# Proteins detected in Saccharomyces cerevisiae expressing a control alanine tRNA (rows 1–352 of 1764)

Baker's yeast cells carried a single-copy plasmid with a control alanine tRNA, whose expression was switched on with doxycycline. The cells were grown in medium lacking leucine and uracil, harvested in exponential growth and lysed whole. The strain is the reference for alanine tRNA variants with altered anticodons, which can put alanine at codons for other amino acids because alanyl-tRNA synthetase recognizes the tRNA acceptor stem rather than the anticodon.

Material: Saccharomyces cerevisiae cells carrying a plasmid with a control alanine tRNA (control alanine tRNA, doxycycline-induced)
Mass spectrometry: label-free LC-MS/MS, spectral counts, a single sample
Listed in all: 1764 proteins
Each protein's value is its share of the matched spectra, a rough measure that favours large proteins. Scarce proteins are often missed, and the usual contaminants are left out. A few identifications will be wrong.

Gene	Share (%)
EFT1	1.4
PMA1	0.73
PDC1	0.72
YEF3	0.67
CDC19	0.64
ACC1	0.57
URA2	0.54
ASN1	0.53
ENO2	0.51
ACT1	0.5
FAS1	0.46
SSB1	0.44
VMA2	0.43
VMA1	0.43
CDC48	0.43
TIF1	0.42
CPA2	0.41
PGK1	0.4
GLT1	0.4
PFK2	0.38
RPL4A	0.38
RPL3	0.38
MET6	0.37
FAS2	0.37
HSC82	0.37
RPL9A	0.36
TEF1	0.35
RPS8A	0.34
GCN1	0.31
FKS1	0.3
GLN1	0.3
TDH3	0.3
SSA2	0.29
LEU1	0.29
RPS11A	0.27
TY1B-ER2	0.27
RPS4B	0.27
DED81	0.26
RPP0	0.26
PYC1	0.26
LYS2	0.26
HSP104	0.25
RPL10	0.25
LEU4	0.25
PFK1	0.24
RPO21	0.24
RPL2B	0.24
TOM1	0.24
DED1	0.23
TIF3	0.23
RPL20A	0.23
RPS3	0.23
RPA135	0.22
DBP2	0.22
ARG4	0.21
RPA190	0.21
ILS1	0.21
SHM2	0.21
SAH1	0.2
MDN1	0.2
RPL15A	0.2
GDH1	0.2
ARG1	0.19
RPL5	0.19
COP1	0.19
NEW1	0.19
ADE6	0.19
ACS2	0.19
RPS14A	0.19
RPS5	0.18
RPS13	0.18
ADE3	0.18
CDC60	0.18
RPB2	0.18
ECM29	0.17
VPH1	0.16
ACO1	0.16
CLU1	0.16
RPT1	0.16
ADH1	0.16
RSP5	0.16
NIP1	0.16
CHC1	0.16
GUS1	0.15
RPL14A	0.15
SEC7	0.15
ILV6	0.15
PGI1	0.15
SPT5	0.15
SAC6	0.15
UBA1	0.14
GLY1	0.14
RPL19A	0.14
BLM10	0.14
RPO31	0.14
TRA1	0.14
UTP20	0.14
MAE1	0.14
SCP160	0.14
KRE33	0.14
ARO1	0.14
ASC1	0.14
PRP43	0.13
ILV5	0.13
DPS1	0.13
ALD6	0.13
STH1	0.13
TRP5	0.13
RRP5	0.13
VPS13	0.13
ILV1	0.13
RPG1	0.13
SSC1	0.13
TKL1	0.13
RPS9A	0.13
SEC24	0.13
ATP2	0.13
IKI3	0.13
YCF1	0.12
MCM6	0.12
UGP1	0.12
RPS21A	0.12
KRS1	0.12
CDC39	0.12
ARO9	0.12
HSP78	0.12
URB1	0.12
MCM3	0.12
SEC23	0.12
MCM5	0.12
RPL13B	0.12
DIS3	0.12
SPT6	0.12
SSE1	0.12
THS1	0.12
GLN4	0.12
FRS1	0.12
ARG5,6	0.12
GRS1	0.12
SEC26	0.12
LSG1	0.12
LYS21	0.12
EIS1	0.12
TUF1	0.12
FOL2	0.12
RPS0A	0.12
RLI1	0.11
YBT1	0.11
GFA1	0.11
MYO5	0.11
SEC27	0.11
TUB2	0.11
SSM4	0.11
RPL23A	0.11
RPL33A	0.11
ARO2	0.11
SEN1	0.11
FUN12	0.1
GCN20	0.1
YDR341C	0.1
ATP1	0.1
RPL11A	0.1
MYO2	0.1
RVB2	0.1
PIL1	0.1
ARP3	0.1
HIS1	0.1
MES1	0.099
RPL26A	0.099
DNF1	0.099
ALA1	0.099
HSP60	0.099
RPS18A	0.099
PET9	0.099
TRP2	0.099
GUA1	0.099
ARO4	0.099
PDA1	0.099
SHB17	0.099
CHD1	0.099
XRN1	0.099
ISW1	0.099
SEC16	0.099
NMA111	0.099
RKR1	0.099
GCD6	0.099
PEP1	0.099
DRS2	0.093
GCD11	0.093
ARC35	0.093
ECM16	0.093
HOM3	0.093
OYE2	0.093
SPT16	0.093
KAP95	0.093
RFA1	0.093
OXP1	0.093
MCM2	0.093
SPF1	0.093
ADE4	0.093
UBR1	0.093
MCM4	0.093
VAS1	0.093
ZUO1	0.093
MTR4	0.093
PRT1	0.088
TSA1	0.088
NOP1	0.088
PDR5	0.088
ARP2	0.088
NTE1	0.088
GBP2	0.088
SYP1	0.088
ZPR1	0.088
INP53	0.088
POB3	0.088
GPM1	0.088
GPD1	0.088
SOF1	0.088
RPL1A	0.088
WTM1	0.088
ABP1	0.088
NAM7	0.088
SES1	0.088
TPS2	0.088
SNQ2	0.088
UTP21	0.088
BAT1	0.088
EHT1	0.082
STO1	0.082
TOR1	0.082
NOG1	0.082
ADE16	0.082
QNS1	0.082
ELP3	0.082
PAB1	0.082
RAD23	0.082
RPT5	0.082
RPN2	0.082
RPL18B	0.082
DNF2	0.082
IMD2	0.082
ASN2	0.082
PDX3	0.082
TOP2	0.082
DBP10	0.082
RPT4	0.082
RTG2	0.082
TUB1	0.082
THR1	0.082
KAP123	0.082
TUP1	0.082
KGD1	0.082
FRD1	0.082
VAC8	0.082
BBC1	0.082
CCT6	0.082
ILV2	0.082
ARF1	0.082
RPS1B	0.082
PYC2	0.077
RPS31	0.077
RET1	0.077
RPT6	0.077
SEC53	0.077
YKR018C	0.077
NUP157	0.077
NCL1	0.077
RPS22A	0.077
CCT8	0.077
NOP7	0.077
GGC1	0.077
RPL12A	0.077
SMC3	0.077
ZWF1	0.077
MON2	0.077
SAC1	0.077
RAT1	0.077
BMS1	0.077
NUP120	0.077
RPT3	0.077
SEC21	0.077
UFD4	0.077
YTA12	0.077
NUP192	0.077
VTC3	0.077
ERB1	0.077
APL5	0.077
UTP10	0.077
MSN5	0.077
TSL1	0.077
LSB3	0.077
NET1	0.077
RPS17B	0.071
ILV3	0.071
RPS28A	0.071
ARO8	0.071
CCT7	0.071
VMA13	0.071
PRP8	0.071
HXT2	0.071
RPL17A	0.071
GSY2	0.071
CDC53	0.071
NIC96	0.071
EDE1	0.071
RIA1	0.071
TRM732	0.071
MRN1	0.071
ADE57	0.071
POL3	0.071
POL2	0.071
YOR1	0.071
TPS3	0.071
MNN1	0.071
MYO1	0.071
YHR020W	0.071
TCP1	0.071
SIN3	0.071
ENT2	0.071
RVB1	0.071
MSH6	0.071
NPL3	0.071
TPA1	0.071
CCT3	0.071
STT3	0.071
PAP1	0.071
SRP1	0.071
NOG2	0.071
PAL1	0.071
VIP1	0.071
TRM3	0.071
RIX7	0.071
PUS7	0.071
YRA1	0.071
RPS29A	0.071
ARB1	0.071
FRA1	0.071
UFD2	0.071
VTC4	0.071
RET2	0.071
ADE17	0.071
NOP4	0.071
SSD1	0.071
SEY1	0.066
RTF1	0.066
RPN3	0.066
HAS1	0.066
NUP170	0.066
RSC2	0.066
RPS27A	0.066
UTP4	0.066

Translation elongation factors (EF-2, eEF3, EF-1 alpha), glycolytic enzymes, ribosomal proteins and chaperones lead the list, as expected for growing yeast. Enzymes for leucine synthesis (LEU1, LEU4) and pyrimidine synthesis (URA2) rank high, which fits growth without added leucine or uracil. Spectral counts favour long proteins, so large enzymes such as acetyl-CoA carboxylase, fatty acid synthase and glutamate synthase sit higher than their copy numbers would put them, while small abundant proteins such as triosephosphate isomerase rank low.